LOC100280242 (Peptidase M1 family protein), Zea mays [B8A2Q4]

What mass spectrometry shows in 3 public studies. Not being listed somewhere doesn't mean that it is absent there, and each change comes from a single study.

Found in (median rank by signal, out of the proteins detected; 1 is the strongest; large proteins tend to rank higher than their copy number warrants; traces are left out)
- leaf  rank 480 of 1400 (2 studies, 350 to 600)
- root  rank 600 of 1000 (3 studies, 440 to 660)

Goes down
- PEG osmotic stress vs control in tolerant line, in leaves of popcorn maize seedlings of the osmotic-tolerant inbred line 1824-2: 1.5x (n=3)